**Acss3, Acyl-CoA synthetase short-chain family member 3, mitochondrial, Mus musculus [Q14DH7]**

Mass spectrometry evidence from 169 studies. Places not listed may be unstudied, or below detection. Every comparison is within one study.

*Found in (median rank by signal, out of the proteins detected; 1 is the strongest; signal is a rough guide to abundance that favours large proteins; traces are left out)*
• brown adipose tissue [#630 of 3800 (12 studies, middle half 590 to 860)]
• adipose tissue [#860 of 6500 (1 study)]
• hepatocytes [#930 of 7100 (2 studies, 720 to 1100)]
• subcutaneous adipose tissue [#1200 of 8700 (1 study)]
• visceral adipose tissue [#1300 of 8700 (1 study)]
• gonadal adipose tissue [#1300 of 6400 (1 study)]
• kidney tubules [#1500 of 6100 (2 studies, 1400 to 1600)]
• liver [#1400 of 4800 (84 studies, middle half 1000 to 1900)]
• forearm bone [#1700 of 6400 (1 study)]
• femur [#1700 of 6200 (1 study)]
• brain endothelial cells [#1500 of 4900 (4 studies, 1000 to 2400)]
• sperm [#1400 of 4200 (1 study)]
• kidney [#1800 of 5200 (22 studies, middle half 1500 to 2300)]
• subcutaneous white adipose tissue [#1900 of 6100 (3 studies, 1400 to 2500)]
• pelvis [#2000 of 6100 (1 study)]
• epididymal white adipose tissue [#2000 of 5500 (4 studies, 1300 to 2100)]
• type II pneumocytes [#1100 of 1600 (1 study)]
• forebrain [#2400 of 7600 (1 study)]
• glomeruli [#3000 of 9700 (1 study)]
• gonadal white adipocytes [#2700 of 7600 (1 study)]
• microglia [#2800 of 6400 (2 studies, 1900 to 3700)]
• primary hepatocytes [#2500 of 4900 (2 studies, 1800 to 3200)]
• glomerulus [#2700 of 5100 (2 studies, 2200 to 3200)]
• circle of Willis [#2400 of 4000 (1 study)]
• aorta [#2600 of 4200 (2 studies, 2400 to 2800)]
• cortical neurons [#2900 of 5400 (1 study)]
• tendon [#2400 of 3600 (1 study)]
• quadriceps muscle [#2600 of 4200 (2 studies, 1800 to 3400)]
• astrocytes [#3200 of 6200 (1 study)]
• diaphragm [#3500 of 6100 (1 study)]
• neuroblastoma tumor [#4200 of 8200 (2 studies, 2900 to 5400)]
• skeletal muscle [#3800 of 6200 (2 studies, 2400 to 5200)]
• thoracic aorta [#4300 of 7900 (1 study)]
• lung [#4200 of 7400 (8 studies, middle half 3700 to 4500)]
• embryonic fibroblasts [#4600 of 7900 (2 studies, 3800 to 5400)]
• cerebellum [#4000 of 6000 (1 study)]
• pancreas [#4700 of 7900 (1 study)]
• hippocampus [#4400 of 6800 (1 study)]
• brain [#4900 of 8300 (3 studies, 2200 to 6400)]
• hypothalamus [#4500 of 6700 (2 studies, 4100 to 4800)]
• testis [#5700 of 9600 (2 studies, 5300 to 6100)]
• kidney glomerulus [#5800 of 8800 (1 study)]

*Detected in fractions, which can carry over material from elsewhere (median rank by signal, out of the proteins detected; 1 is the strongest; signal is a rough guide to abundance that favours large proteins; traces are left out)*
• brown adipose tissue, mitochondria [#230 of 1300 (4 studies, 160 to 340)]
• liver, mitochondria [#310 of 2000 (3 studies, 290 to 710)]
• liver, cytoplasm [#760 of 6600 (1 study)]
• primary hepatocytes, insoluble fraction [#520 of 2200 (1 study)]
• liver, nuclear extract [#990 of 6500 (1 study)]
• inferior colliculus, synaptosome-enriched P2 fraction [#1000 of 4700 (1 study)]

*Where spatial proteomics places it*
• mitochondrion [liver]

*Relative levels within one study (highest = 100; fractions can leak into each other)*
• kidney 100, liver 95, brain 31
• kidney 100, lung 3, spleen 1
• liver 100, kidney 76, brain 26
• gonadal adipose tissue 100, subcutaneous white adipose tissue 90, kidney 39, liver 27, down to large intestine 8

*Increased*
• tibial bone marrow of adult male C57BL/6JCrl mice; adenine-induced chronic kidney disease vs control diet, both vehicle-treated: 2x (n=5)
• kidney of C57BL/6J mice; 4 weeks vs 1 week of age: 3.2x (n=10)
• liver of male C57BL/6 mice; CCl4 vs olive oil control: 1.5x (n=3)
• liver tissue of adult male C57BL/6N mice on a chow diet; IMT vs vehicle, both on a chow diet: 2.6x (n=3)
• liver tissue of adult male C57BL/6N mice on a high-fat diet; IMT vs vehicle, both on a high-fat diet: 2x (n=3)
• liver tissue of adult male C57BL/6N mice on a high-fat diet vs liver tissue of adult male C57BL/6N mice on a chow diet; high-fat diet vs chow diet, both vehicle-treated: 2x (n=3)
• ultrapure mitochondria isolated from liver of adult male C57BL/6N mice on a chow diet; IMT vs vehicle, both on a chow diet: 2.3x (n=3)
• ultrapure mitochondria isolated from liver of adult male C57BL/6N mice on a high-fat diet; IMT vs vehicle, both on a high-fat diet: 2.1x (n=3)
• liver of adult Nr3c1 fl/fl mice; hepatocyte GR knockout vs GFP control, unfed at zeitgeber time 12: 1.5x (n=6)
• liver of C57BL/6J mice; 4 weeks vs 1 week of age: 2x (n=10)
• liver of male C57BL/6J mice; cold (5 °C) vs thermoneutral (30 °C), 3 weeks: 2.9x (n=8)
• liver of mice; high-fat diet vs low-fat diet: 1.9x (n=5)
• conditioned medium from ex vivo cultured perigonadal adipose tissue of adult male C57BL/6J mice; overfeeding-induced obesity vs ad libitum obesity: 1.9x (n=5)
• primary hepatocytes isolated from liver of adult male C57BL/6NTac mice and 2D-cultured vs liver of adult male C57BL/6NTac mice; 24 h 2D culture of primary hepatocytes vs whole liver: 2.3x (n=8)
• back skin of adult mice; zileuton vs vehicle gel, both with imiquimod: 1.7x (n=6)
• back skin of adult mice; cligosiban vs vehicle gel, both with imiquimod: 1.7x (n=6)
• subcutaneous white adipose tissue of male C57BL/6J mice; cold (5 °C) vs thermoneutral (30 °C), 3 weeks: 3.8x (n=5)
• testis of six-week-old male C57 mice; NHWD870 (4 mg/kg, 3 weeks) vs untreated: 1.4x (n=3)
• white adipose tissue of mice; 5% protein vs 20% protein diet, both high-carbohydrate, wild type: 2x (n=4)

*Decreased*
• brown adipose tissue of adult mice; germline Ucp1 knockout vs wild type: 1.9x (n=8)
• interscapular brown adipose tissue of mice; high-fat diet vs normal chow diet: 2.1x (n=4)
• epididymal visceral white adipose tissue of mice; 4 weeks high-fat diet then 4 weeks chow vs 8 weeks regular chow: 9.9x (n=5)
• medium conditioned for 24 h by gonadal white adipose tissue adipocytes from high-fat-diet-fed mice; medium from Atg7 knockout adipocytes vs medium from wild type adipocytes, both on high-fat diet: 2x (n=4)
• kidney of adult mice; unilateral ureteral obstruction vs sham operation: quantified only in Sham (n=5)
• mitochondria isolated from liver of adult C3H/HeJ mice; DEN-induced tumor vs saline-treated liver: 7.3x (n=8)
• mitochondria isolated from liver of adult C3H/HeJ mice; DEN-induced tumor vs nontumor tissue of DEN-treated mice: 5.3x (n=9)
• liver of C57BL/6N-background mice; Apc/Smad4 intestinal cancer cachexia vs wild-type littermates, females: 1.8x (n=2)
• liver of C57BL/6N-background mice; Apc/Smad4 intestinal cancer cachexia vs wild-type littermates, males: 1.5x (n=2)
• liver of BALB/c nude mice; SEKI melanoma xenograft cachexia vs tumour-free controls, females: 1.6x (n=2)
• liver of mice fed a choline-deficient, L-amino acid-defined, high-fat diet; CGI-58 ASO vs control ASO, both on CDAHFD: 2x (n=6)
• liver of male C57BL/6 mice; NPLC0393 vs no NPLC0393, both with CCl4: 1.5x (n=3)
• livers of adult female mice after 24 h fasting; hepatocyte Tsc1 knockout with RagA GTP vs wild type: 2.9x (n=4)
• liver of mice; liver-specific Lonp1 knockout vs wild type: 2.3x (n=3)

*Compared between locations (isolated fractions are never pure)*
• Mus musculus; isolated brain endothelial cells vs full brain tissue: 20x higher (n=4)
• Mus musculus mitochondria; heart vs brown adipose tissue: 9.3x lower (n=5)
• Mus musculus; kidney vs brain: 3.2x higher (n=2)
• Mus musculus; kidney vs brain: 2.8x higher (n=2)
• Mus musculus nuclear extract; kidney vs liver, ZT4: 5.4x lower (n=3)
• Mus musculus nuclear extract; kidney vs liver, ZT7: 1.7x lower (n=3)
• Mus musculus; liver vs brain: 3.1x higher (n=2)
• Mus musculus; liver vs brain: 3.8x higher (n=2)
• Mus musculus; lung vs kidney: 39x lower (n=3)
• Mus musculus nuclear extract; lung vs liver, ZT7: 3.6x lower (n=3)
• Mus musculus nuclear extract; lung vs liver, ZT10: 13x lower (n=3)